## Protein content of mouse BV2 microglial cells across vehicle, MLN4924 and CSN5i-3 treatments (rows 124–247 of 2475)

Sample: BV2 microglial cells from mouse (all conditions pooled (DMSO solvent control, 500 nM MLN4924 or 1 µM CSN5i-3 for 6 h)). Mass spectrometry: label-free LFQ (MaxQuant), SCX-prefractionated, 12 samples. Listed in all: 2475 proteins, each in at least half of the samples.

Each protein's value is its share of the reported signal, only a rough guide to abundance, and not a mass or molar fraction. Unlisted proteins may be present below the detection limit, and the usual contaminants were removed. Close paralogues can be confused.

| Gene | Protein id | Description | Share (ppm) |
| --- | --- | --- | --- |
| Txn | P10639 | Thioredoxin | 1500 |
| Rpl10a | P53026 | Large ribosomal subunit protein uL1 | 1500 |
| Rpl13 | P47963 | Large ribosomal subunit protein eL13 | 1500 |
| Hnrnpa0 | Q9CX86 | Heterogeneous nuclear ribonucleoprotein A0 | 1500 |
| Eif2s3x/Eif2s3y | Q9Z0N1 | Eukaryotic translation initiation factor 2 subunit 3, X-linked | 1500 |
| Hnrnpm | Q9D0E1 | Heterogeneous nuclear ribonucleoprotein M | 1500 |
| Nampt | Q99KQ4 | Nicotinamide phosphoribosyltransferase | 1500 |
| Rpl27a | P14115 | Large ribosomal subunit protein uL15 | 1500 |
| Gpnmb | Q99P91 | Transmembrane glycoprotein NMB | 1500 |
| Dars1 | Q922B2 | Aspartate--tRNA ligase, cytoplasmic | 1500 |
| Ctsk | P55097 | Cathepsin K | 1500 |
| Rps13 | P62301 | Small ribosomal subunit protein uS15 | 1400 |
| Rps11 | P62281 | Small ribosomal subunit protein uS17 | 1400 |
| Ddx5 | Q61656 | Probable ATP-dependent RNA helicase DDX5 | 1400 |
| Sars1 | P26638 | Serine--tRNA ligase, cytoplasmic | 1400 |
| Cct7 | P80313 | T-complex protein 1 subunit eta | 1400 |
| Mrc1 | Q61830 | Macrophage mannose receptor 1 | 1400 |
| Tln1 | P26039 | Talin-1 | 1400 |
| Selenbp1/Selenbp2 | P17563 | Methanethiol oxidase | 1400 |
| Prdx6 | O08709 | Peroxiredoxin-6 | 1400 |
| Tfrc | Q62351 | Transferrin receptor protein 1 | 1400 |
| Rack1 | P68040 | Small ribosomal subunit protein RACK1 | 1400 |
| Rars1 | Q9D0I9 | Arginine--tRNA ligase, cytoplasmic | 1300 |
| Pcbp1 | P60335 | Poly(rC)-binding protein 1 | 1300 |
| Uba1 | Q02053 | Ubiquitin-like modifier-activating enzyme 1 | 1300 |
| Cstb | Q62426 | Cystatin-B | 1300 |
| Gsto1 | O09131 | Glutathione S-transferase omega-1 | 1300 |
| Cct4 | P80315 | T-complex protein 1 subunit delta | 1300 |
| Gstm1 | P10649 | Glutathione S-transferase Mu 1 | 1300 |
| Eprs1 | Q8CGC7 | Bifunctional glutamate/proline--tRNA ligase | 1300 |
| Idh2 | P54071 | Isocitrate dehydrogenase [NADP], mitochondrial | 1300 |
| Rpl14 | Q9CR57 | Large ribosomal subunit protein eL14 | 1300 |
| Rpl5 | P47962 | Large ribosomal subunit protein uL18 | 1300 |
| Akr1a1 | Q9JII6 | Aldo-keto reductase family 1 member A1 | 1300 |
| Dld | O08749 | Dihydrolipoyl dehydrogenase, mitochondrial | 1200 |
| Phb1 | P67778 | Prohibitin 1 | 1200 |
| Rps23 | P62267 | Small ribosomal subunit protein uS12 | 1200 |
| Tcp1 | P11983 | T-complex protein 1 subunit alpha | 1200 |
| Vdac2 | Q60930 | Non-selective voltage-gated ion channel VDAC2 | 1200 |
| Ddx39b | Q9Z1N5 | Spliceosome RNA helicase Ddx39b | 1200 |
| Pgd | Q9DCD0 | 6-phosphogluconate dehydrogenase, decarboxylating | 1200 |
| Anxa5 | P48036 | Annexin A5 | 1200 |
| Eef1b | O70251 | Elongation factor 1-beta | 1200 |
| Myh9 | Q8VDD5 | Myosin-9 | 1200 |
| Phb2 | O35129 | Prohibitin-2 | 1200 |
| Rpl23a | P62751 | Large ribosomal subunit protein uL23 | 1200 |
| Rpl27 | P61358 | Large ribosomal subunit protein eL27 | 1100 |
| Set | Q9EQU5 | Protein SET | 1100 |
| Cndp2 | Q9D1A2 | Cytosolic non-specific dipeptidase | 1100 |
| Rps10 | P63325 | Small ribosomal subunit protein eS10 | 1100 |
| Tubb5 | P99024 | Tubulin beta-5 chain | 1100 |
| Mybbp1a | Q7TPV4 | Myb-binding protein 1A | 1100 |
| Prdx5 | P99029 | Peroxiredoxin-5, mitochondrial | 1100 |
| Cs | Q9CZU6 | Citrate synthase, mitochondrial | 1100 |
| Aco2 | Q99KI0 | Aconitate hydratase, mitochondrial | 1100 |
| Rpl30 | P62889 | Large ribosomal subunit protein eL30 | 1100 |
| Clic1 | Q9Z1Q5 | Chloride intracellular channel protein 1 | 1000 |
| Lamp2 | P17047 | Lysosome-associated membrane glycoprotein 2 | 1000 |
| Ddx3x/D1Pas1 | Q62167 | ATP-dependent RNA helicase DDX3X | 1000 |
| Atic | Q9CWJ9 | Bifunctional purine biosynthesis protein ATIC | 1000 |
| Cap1 | P40124 | Adenylyl cyclase-associated protein 1 | 1000 |
| Rps15a | P62245 | Small ribosomal subunit protein uS8 | 1000 |
| Slc25a5 | P51881 | ADP/ATP translocase 2 | 1000 |
| H3-3a/H3c2/H3c1/… | P84244 | Histone H3.3 | 1000 |
| Gnb2 | P62880 | Guanine nucleotide-binding protein G(I)/G(S)/G(T) subunit beta-2 | 1000 |
| Eif3a | P23116 | Eukaryotic translation initiation factor 3 subunit A | 990 |
| Rps17 | P63276 | Small ribosomal subunit protein eS17 | 990 |
| Rplp1 | P47955 | Large ribosomal subunit protein P1 | 980 |
| Prdx2 | Q61171 | Peroxiredoxin-2 | 980 |
| Vapa | Q9WV55 | Vesicle-associated membrane protein-associated protein A | 970 |
| Esd | Q9R0P3 | S-formylglutathione hydrolase | 960 |
| Snd1 | Q78PY7 | Staphylococcal nuclease domain-containing protein 1 | 950 |
| Psat1 | Q99K85 | Phosphoserine aminotransferase | 950 |
| Rps28 | P62858 | Small ribosomal subunit protein eS28 | 940 |
| Vat1 | Q62465 | Synaptic vesicle membrane protein VAT-1 homolog | 940 |
| Pcbp2 | Q61990 | Poly(rC)-binding protein 2 | 940 |
| Atp5po | Q9DB20 | ATP synthase peripheral stalk subunit OSCP, mitochondrial | 940 |
| Vta1 | Q9CR26 | Vacuolar protein sorting-associated protein VTA1 homolog | 940 |
| Ugp2 | Q91ZJ5 | UTP--glucose-1-phosphate uridylyltransferase | 930 |
| Lrpap1 | P55302 | Alpha-2-macroglobulin receptor-associated protein | 900 |
| Rpl15 | Q9CZM2 | Large ribosomal subunit protein eL15 | 900 |
| Rpl13a | P19253 | Large ribosomal subunit protein uL13 | 900 |
| Rpl31 | P62900 | Large ribosomal subunit protein eL31 | 890 |
| Prdx4 | O08807 | Peroxiredoxin-4 | 880 |
| Ak2 | Q9WTP6 | Adenylate kinase 2, mitochondrial | 880 |
| Psme1 | P97371 | Proteasome activator complex subunit 1 | 880 |
| Calm3/Calm2/Calm1/… | P0DP28 | Calmodulin-3 | 870 |
| Stip1 | Q60864 | Stress-induced-phosphoprotein 1 | 870 |
| Gdi2 | Q61598 | Rab GDP dissociation inhibitor beta | 860 |
| Rpl18a | P62717 | Large ribosomal subunit protein eL20 | 850 |
| Ahcy | P50247 | Adenosylhomocysteinase | 840 |
| Rpl23 | P62830 | Large ribosomal subunit protein uL14 | 840 |
| Rpl34 | Q9D1R9 | Large ribosomal subunit protein eL34 | 830 |
| Anp32a | O35381 | Acidic leucine-rich nuclear phosphoprotein 32 family member A | 820 |
| Gusb | P12265 | Beta-glucuronidase | 820 |
| Hnrnpa3 | Q8BG05 | Heterogeneous nuclear ribonucleoprotein A3 | 810 |
| Rps7 | P62082 | Small ribosomal subunit protein eS7 | 810 |
| Rpl35 | Q6ZWV7 | Large ribosomal subunit protein uL29 | 790 |
| Eif5a/Eif5a2 | P63242 | Eukaryotic translation initiation factor 5A-1 | 790 |
| Uap1l1 | Q3TW96 | UDP-N-acetylhexosamine pyrophosphorylase-like protein 1 | 790 |
| Anxa1 | P10107 | Annexin A1 | 780 |
| Hnrnpa1 | P49312 | Heterogeneous nuclear ribonucleoprotein A1 | 780 |
| Hnrnpc | Q9Z204 | Heterogeneous nuclear ribonucleoproteins C1/C2 | 780 |
| Hnrnph1 | O35737 | Heterogeneous nuclear ribonucleoprotein H | 770 |
| Ero1a | Q8R180 | ERO1-like protein alpha | 770 |
| Ganab | Q8BHN3 | Neutral alpha-glucosidase AB | 760 |
| Rpl24 | Q8BP67 | Large ribosomal subunit protein eL24 | 760 |
| Hk3 | Q3TRM8 | Hexokinase-3 | 750 |
| Tagln2 | Q9WVA4 | Transgelin-2 | 750 |
| Nop56 | Q9D6Z1 | Nucleolar protein 56 | 750 |
| Gars1 | Q9CZD3 | Glycine--tRNA ligase | 740 |
| Etfb | Q9DCW4 | Electron transfer flavoprotein subunit beta | 740 |
| Rab7a | P51150 | Ras-related protein Rab-7a | 740 |
| Fh | P97807 | Fumarate hydratase, mitochondrial | 730 |
| Coro1a | O89053 | Coronin-1A | 720 |
| Ptbp1 | P17225 | Polypyrimidine tract-binding protein 1 | 720 |
| Dlst | Q9D2G2 | Dihydrolipoyllysine-residue succinyltransferase component of 2-oxoglutarate dehydrogenase complex, mitochondrial | 710 |
| Capza2 | P47754 | F-actin-capping protein subunit alpha-2 | 710 |
| Sdha | Q8K2B3 | Succinate dehydrogenase [ubiquinone] flavoprotein subunit, mitochondrial | 710 |
| Pgm1 | Q9D0F9 | Phosphoglucomutase-1 | 710 |
| Mdh1 | P14152 | Malate dehydrogenase, cytoplasmic | 700 |
| Arpc4 | P59999 | Actin-related protein 2/3 complex subunit 4 | 700 |
| Sfpq | Q8VIJ6 | Splicing factor, proline- and glutamine-rich | 690 |
| Tomm22 | Q9CPQ3 | Mitochondrial import receptor subunit TOM22 homolog | 680 |